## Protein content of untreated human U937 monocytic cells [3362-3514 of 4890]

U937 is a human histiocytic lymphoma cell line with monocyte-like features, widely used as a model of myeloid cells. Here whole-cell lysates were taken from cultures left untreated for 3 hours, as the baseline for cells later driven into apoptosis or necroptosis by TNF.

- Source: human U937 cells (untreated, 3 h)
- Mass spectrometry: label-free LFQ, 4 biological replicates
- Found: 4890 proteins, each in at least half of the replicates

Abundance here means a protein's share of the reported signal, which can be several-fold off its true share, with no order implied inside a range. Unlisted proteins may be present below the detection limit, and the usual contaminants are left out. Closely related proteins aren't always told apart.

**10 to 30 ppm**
{"gene_name": "ACOT13", "accession": "Q9NPJ3", "name": "Acyl-coenzyme A thioesterase 13"}
{"gene_name": "ACOT8", "accession": "O14734", "name": "Acyl-coenzyme A thioesterase 8"}
{"gene_name": "ACYP1", "accession": "P07311", "name": "Acylphosphatase-1"}
{"gene_name": "AFG2A", "accession": "Q8NB90", "name": "ATPase family gene 2 protein homolog A"}
{"gene_name": "AFTPH", "accession": "Q6ULP2", "name": "Aftiphilin"}
{"gene_name": "AGA", "accession": "P20933", "name": "N(4)-(beta-N-acetylglucosaminyl)-L-asparaginase"}
{"gene_name": "AKT2", "accession": "P31751", "name": "RAC-beta serine/threonine-protein kinase"}
{"gene_name": "APLP2", "accession": "Q06481", "name": "Amyloid beta precursor like protein 2"}
{"gene_name": "ARAF", "accession": "P10398", "name": "Serine/threonine-protein kinase A-Raf"}
{"gene_name": "ARL1", "accession": "P40616", "name": "ADP-ribosylation factor-like protein 1"}
{"gene_name": "ATAD1", "accession": "Q8NBU5", "name": "Outer mitochondrial transmembrane helix translocase"}
{"gene_name": "ATP6AP1", "accession": "Q15904", "name": "V-type proton ATPase subunit S1"}
{"gene_name": "AVL9", "accession": "Q8NBF6", "name": "Late secretory pathway protein AVL9 homolog"}
{"gene_name": "BLM", "accession": "P54132", "name": "RecQ-like DNA helicase BLM"}
{"gene_name": "BPNT2", "accession": "Q9NX62", "name": "Golgi-resident adenosine 3',5'-bisphosphate 3'-phosphatase"}
{"gene_name": "BTAF1", "accession": "O14981", "name": "TATA-binding protein-associated factor 172"}
{"gene_name": "CBS", "accession": "P35520", "name": "Cystathionine beta-synthase"}
{"gene_name": "CENPC", "accession": "Q03188", "name": "Centromere protein C"}
{"gene_name": "CENPV", "accession": "Q7Z7K6", "name": "Centromere protein V"}
{"gene_name": "CHMP1A", "accession": "Q9HD42", "name": "Charged multivesicular body protein 1a"}
{"gene_name": "CHMP5", "accession": "Q9NZZ3", "name": "Charged multivesicular body protein 5"}
{"gene_name": "CLK3", "accession": "P49761", "name": "Dual specificity protein kinase CLK3"}
{"gene_name": "CMAS", "accession": "Q8NFW8", "name": "N-acylneuraminate cytidylyltransferase"}
{"gene_name": "COX15", "accession": "Q7KZN9", "name": "Heme A synthase COX15"}
{"gene_name": "CPSF4", "accession": "O95639", "name": "Cleavage and polyadenylation specificity factor subunit 4"}
{"gene_name": "CRELD2", "accession": "Q6UXH1", "name": "Protein disulfide isomerase CRELD2"}
{"gene_name": "CUSTOS", "accession": "Q96C57", "name": "Protein CUSTOS"}
{"gene_name": "CUTC", "accession": "Q9NTM9", "name": "Copper homeostasis protein cutC homolog"}
{"gene_name": "CXCR4", "accession": "P61073", "name": "C-X-C chemokine receptor type 4"}
{"gene_name": "CXXC1", "accession": "Q9P0U4", "name": "CXXC-type zinc finger protein 1"}
{"gene_name": "DDX55", "accession": "Q8NHQ9", "name": "ATP-dependent RNA helicase DDX55"}
{"gene_name": "DECR2", "accession": "Q9NUI1", "name": "Peroxisomal 2,4-dienoyl-CoA reductase [(3E)-enoyl-CoA-producing]"}
{"gene_name": "DENND1C", "accession": "Q8IV53", "name": "DENN domain-containing protein 1C"}
{"gene_name": "DMAC2", "accession": "Q9NW81", "name": "Distal membrane-arm assembly complex protein 2"}
{"gene_name": "DNAJC1", "accession": "Q96KC8", "name": "DnaJ homolog subfamily C member 1"}
{"gene_name": "DOK1", "accession": "Q99704", "name": "Docking protein 1"}
{"gene_name": "DYRK1A", "accession": "Q13627", "name": "Dual specificity tyrosine-phosphorylation-regulated kinase 1A"}
{"gene_name": "ENG", "accession": "P17813", "name": "Endoglin"}
{"gene_name": "ERCC5", "accession": "P28715", "name": "DNA excision repair protein ERCC-5"}
{"gene_name": "ERI1", "accession": "Q8IV48", "name": "3'-5' exoribonuclease 1"}
{"gene_name": "ERMP1", "accession": "Q7Z2K6", "name": "Endoplasmic reticulum metallopeptidase 1"}
{"gene_name": "EXOSC6", "accession": "Q5RKV6", "name": "Exosome complex component MTR3"}
{"gene_name": "EYA3", "accession": "Q99504", "name": "Protein phosphatase EYA3"}
{"gene_name": "FAHD2A/FAHD2B", "accession": "Q96GK7", "name": "Oxaloacetate tautomerase FAHD2A, mitochondrial"}
{"gene_name": "FAM32A", "accession": "Q9Y421", "name": "Protein FAM32A"}
{"gene_name": "FHIP2A", "accession": "Q5W0V3", "name": "FHF complex subunit HOOK interacting protein 2A"}
{"gene_name": "FLAD1", "accession": "Q8NFF5", "name": "FAD synthase"}
{"gene_name": "FOCAD", "accession": "Q5VW36", "name": "Focadhesin"}
{"gene_name": "GIPC1", "accession": "O14908", "name": "PDZ domain-containing protein GIPC1"}
{"gene_name": "GLIPR2", "accession": "Q9H4G4", "name": "Golgi-associated plant pathogenesis-related protein 1"}
{"gene_name": "GPATCH8", "accession": "Q9UKJ3", "name": "G patch domain-containing protein 8"}
{"gene_name": "GTPBP10", "accession": "A4D1E9", "name": "GTP-binding protein 10"}
{"gene_name": "GUK1", "accession": "Q16774", "name": "Guanylate kinase"}
{"gene_name": "HAGH", "accession": "Q16775", "name": "Hydroxyacylglutathione hydrolase, mitochondrial"}
{"gene_name": "HEATR5B", "accession": "Q9P2D3", "name": "HEAT repeat-containing protein 5B"}
{"gene_name": "HIGD1A", "accession": "Q9Y241", "name": "HIG1 domain family member 1A, mitochondrial"}
{"gene_name": "IAH1", "accession": "Q2TAA2", "name": "Isoamyl acetate-hydrolyzing esterase 1 homolog"}
{"gene_name": "IDUA", "accession": "P35475", "name": "Alpha-L-iduronidase"}
{"gene_name": "INIP", "accession": "Q9NRY2", "name": "SOSS complex subunit C"}
{"gene_name": "ITSN2", "accession": "Q9NZM3", "name": "Intersectin-2"}
{"gene_name": "IVD", "accession": "P26440", "name": "Isovaleryl-CoA dehydrogenase, mitochondrial"}
{"gene_name": "KLC4", "accession": "Q9NSK0", "name": "Kinesin light chain 4"}
{"gene_name": "LCOR", "accession": "Q96JN0", "name": "Ligand-dependent corepressor"}
{"gene_name": "LRCH4", "accession": "O75427", "name": "Leucine-rich repeat and calponin homology domain-containing protein 4"}
{"gene_name": "LSM5", "accession": "Q9Y4Y9", "name": "U6 snRNA-associated Sm-like protein LSm5"}
{"gene_name": "MAN1B1", "accession": "Q9UKM7", "name": "Endoplasmic reticulum mannosyl-oligosaccharide 1,2-alpha-mannosidase"}
{"gene_name": "MBD2", "accession": "Q9UBB5", "name": "Methyl-CpG-binding domain protein 2"}
{"gene_name": "MCCC1", "accession": "Q96RQ3", "name": "Methylcrotonoyl-CoA carboxylase subunit alpha, mitochondrial"}
{"gene_name": "MEIS1/MEIS2", "accession": "O00470", "name": "Homeobox protein Meis1"}
{"gene_name": "MIS12", "accession": "Q9H081", "name": "Protein MIS12 homolog"}
{"gene_name": "MMTAG2", "accession": "Q9BU76", "name": "Multiple myeloma tumor-associated protein 2"}
{"gene_name": "MPHOSPH8", "accession": "Q99549", "name": "M-phase phosphoprotein 8"}
{"gene_name": "MRPL24", "accession": "Q96A35", "name": "Large ribosomal subunit protein uL24m"}
{"gene_name": "MRPL40", "accession": "Q9NQ50", "name": "Large ribosomal subunit protein mL40"}
{"gene_name": "MRPS28", "accession": "H0YC42", "name": ""}
{"gene_name": "MRRF", "accession": "Q96E11", "name": "Ribosome-recycling factor, mitochondrial"}
{"gene_name": "MT-CO3", "accession": "P00414", "name": "Cytochrome c oxidase subunit 3"}
{"gene_name": "MTHFS", "accession": "P49914", "name": "5-formyltetrahydrofolate cyclo-ligase"}
{"gene_name": "MYD88", "accession": "Q99836", "name": "Myeloid differentiation primary response protein MyD88"}
{"gene_name": "NBN", "accession": "O60934", "name": "Nibrin"}
{"gene_name": "NCAPG2", "accession": "Q86XI2", "name": "Condensin-2 complex subunit G2"}
{"gene_name": "NCK1", "accession": "P16333", "name": "SH2/SH3 adapter protein NCK1"}
{"gene_name": "NDUFC2", "accession": "O95298", "name": "NADH dehydrogenase [ubiquinone] 1 subunit C2"}
{"gene_name": "NEDD4", "accession": "P46934", "name": "E3 ubiquitin-protein ligase NEDD4"}
{"gene_name": "NFKBIE", "accession": "O00221", "name": "NF-kappa-B inhibitor epsilon"}
{"gene_name": "NOM1", "accession": "Q5C9Z4", "name": "Nucleolar MIF4G domain-containing protein 1"}
{"gene_name": "NOPCHAP1", "accession": "Q8N5I9", "name": "NOP protein chaperone 1"}
{"gene_name": "NRAS", "accession": "P01111", "name": "GTPase NRas"}
{"gene_name": "NUDT15", "accession": "Q9NV35", "name": "Nucleotide triphosphate diphosphatase NUDT15"}
{"gene_name": "ORC2", "accession": "Q13416", "name": "Origin recognition complex subunit 2"}
{"gene_name": "ORMDL1", "accession": "Q9P0S3", "name": "ORM1-like protein 1"}
{"gene_name": "OSBPL9", "accession": "Q96SU4", "name": "Oxysterol-binding protein-related protein 9"}
{"gene_name": "OTUD4", "accession": "Q01804", "name": "OTU domain-containing protein 4"}
{"gene_name": "PAM16", "accession": "Q9Y3D7", "name": "Mitochondrial import inner membrane translocase subunit TIM16"}
{"gene_name": "PAXBP1", "accession": "Q9Y5B6", "name": "PAX3- and PAX7-binding protein 1"}
{"gene_name": "PBX2", "accession": "P40425", "name": "Pre-B-cell leukemia transcription factor 2"}
{"gene_name": "PHKA2", "accession": "P46019", "name": "Phosphorylase b kinase regulatory subunit alpha, liver isoform"}
{"gene_name": "PHKG2", "accession": "P15735", "name": "Phosphorylase b kinase gamma catalytic chain, liver/testis isoform"}
{"gene_name": "PNISR", "accession": "Q8TF01", "name": "Arginine/serine-rich protein PNISR"}
{"gene_name": "POGLUT3", "accession": "Q7Z4H8", "name": "Protein O-glucosyltransferase 3"}
{"gene_name": "PPM1A", "accession": "P35813", "name": "Protein phosphatase 1A"}
{"gene_name": "PPP2R5C", "accession": "Q13362", "name": "Serine/threonine-protein phosphatase 2A 56 kDa regulatory subunit gamma isoform"}
{"gene_name": "PSD4", "accession": "Q8NDX1", "name": "PH and SEC7 domain-containing protein 4"}
{"gene_name": "PUDP", "accession": "Q08623", "name": "Pseudouridine-5'-phosphatase"}
{"gene_name": "RAB27B", "accession": "O00194", "name": "Ras-related protein Rab-27B"}
{"gene_name": "RAB33A", "accession": "Q14088", "name": "Ras-related protein Rab-33A"}
{"gene_name": "RABEPK", "accession": "Q7Z6M1", "name": "Rab9 effector protein with kelch motifs"}
{"gene_name": "RABGEF1", "accession": "Q9UJ41", "name": "Rab5 GDP/GTP exchange factor"}
{"gene_name": "RASA3", "accession": "Q14644", "name": "Ras GTPase-activating protein 3"}
{"gene_name": "RBM33", "accession": "Q96EV2", "name": "RNA-binding protein 33"}
{"gene_name": "RCL1", "accession": "Q9Y2P8", "name": "RNA 3'-terminal phosphate cyclase-like protein"}
{"gene_name": "RIDA", "accession": "P52758", "name": "2-iminobutanoate/2-iminopropanoate deaminase"}
{"gene_name": "RPP30", "accession": "P78346", "name": "Ribonuclease P protein subunit p30"}
{"gene_name": "RUNX3", "accession": "Q13761", "name": "Runt-related transcription factor 3"}
{"gene_name": "SAMD1", "accession": "Q6SPF0", "name": "Sterile alpha motif domain-containing protein 1"}
{"gene_name": "SCML2", "accession": "Q9UQR0", "name": "Sex comb on midleg-like protein 2"}
{"gene_name": "SCO2", "accession": "O43819", "name": "Protein SCO2 homolog, mitochondrial"}
{"gene_name": "SDE2", "accession": "Q6IQ49", "name": "Splicing regulator SDE2"}
{"gene_name": "SEC24B", "accession": "O95487", "name": "Protein transport protein Sec24B"}
{"gene_name": "SELENOF", "accession": "O60613", "name": "Selenoprotein F"}
{"gene_name": "SHC1", "accession": "P29353", "name": "SHC-transforming protein 1"}
{"gene_name": "SIGLEC5/SIGLEC14", "accession": "O15389", "name": "Sialic acid-binding Ig-like lectin 5"}
{"gene_name": "SLX9", "accession": "Q9NSI2", "name": "Ribosome biogenesis protein SLX9 homolog"}
{"gene_name": "SMC5", "accession": "Q8IY18", "name": "Structural maintenance of chromosomes protein 5"}
{"gene_name": "SMYD5", "accession": "Q6GMV2", "name": "Protein-lysine N-trimethyltransferase SMYD5"}
{"gene_name": "SP1", "accession": "P08047", "name": "Transcription factor Sp1"}
{"gene_name": "SPIN1", "accession": "Q9Y657", "name": "Spindlin-1"}
{"gene_name": "SRA1", "accession": "Q9HD15", "name": "Steroid receptor RNA activator 1"}
{"gene_name": "STXBP1", "accession": "P61764", "name": "Syntaxin-binding protein 1"}
{"gene_name": "SURF6", "accession": "O75683", "name": "Surfeit locus protein 6"}
{"gene_name": "TAF4", "accession": "O00268", "name": "Transcription initiation factor TFIID subunit 4"}
{"gene_name": "TAP1", "accession": "Q03518", "name": "Antigen peptide transporter 1"}
{"gene_name": "TCF12", "accession": "Q99081", "name": "Transcription factor 12"}
{"gene_name": "TEX10", "accession": "Q9NXF1", "name": "Testis-expressed protein 10"}
{"gene_name": "TEX2", "accession": "Q8IWB9", "name": "Testis-expressed protein 2"}
{"gene_name": "TFEB", "accession": "P19484", "name": "Transcription factor EB"}
{"gene_name": "THEM6", "accession": "Q8WUY1", "name": "Protein THEM6"}
{"gene_name": "TIMELESS", "accession": "Q9UNS1", "name": "Protein timeless homolog"}
{"gene_name": "TIMM21", "accession": "Q9BVV7", "name": "Mitochondrial import inner membrane translocase subunit Tim21"}
{"gene_name": "TPRKB", "accession": "Q9Y3C4", "name": "EKC/KEOPS complex subunit TPRKB"}
{"gene_name": "TRAFD1", "accession": "O14545", "name": "TRAF-type zinc finger domain-containing protein 1"}
{"gene_name": "TRIM21", "accession": "P19474", "name": "E3 ubiquitin-protein ligase TRIM21"}
{"gene_name": "TRIP11", "accession": "Q15643", "name": "Thyroid receptor-interacting protein 11"}
{"gene_name": "TSSC4", "accession": "Q9Y5U2", "name": "U5 small nuclear ribonucleoprotein TSSC4"}
{"gene_name": "UBAC1", "accession": "Q9BSL1", "name": "Ubiquitin-associated domain-containing protein 1"}
{"gene_name": "UBE4A", "accession": "Q14139", "name": "Ubiquitin conjugation factor E4 A"}
{"gene_name": "UTP11", "accession": "Q9Y3A2", "name": "Probable U3 small nucleolar RNA-associated protein 11"}
{"gene_name": "VMA21", "accession": "Q3ZAQ7", "name": "Vacuolar ATPase assembly integral membrane protein VMA21"}
{"gene_name": "WASH3P/WASH2P/WASHC1/…", "accession": "C4AMC7", "name": "Putative WAS protein family homolog 3"}
{"gene_name": "WDR70", "accession": "Q9NW82", "name": "WD repeat-containing protein 70"}
{"gene_name": "XPO6", "accession": "Q96QU8", "name": "Exportin-6"}
{"gene_name": "ZGPAT", "accession": "Q8N5A5", "name": "Zinc finger CCCH-type with G patch domain-containing protein"}
{"gene_name": "ZNF593", "accession": "O00488", "name": "Zinc finger protein 593"}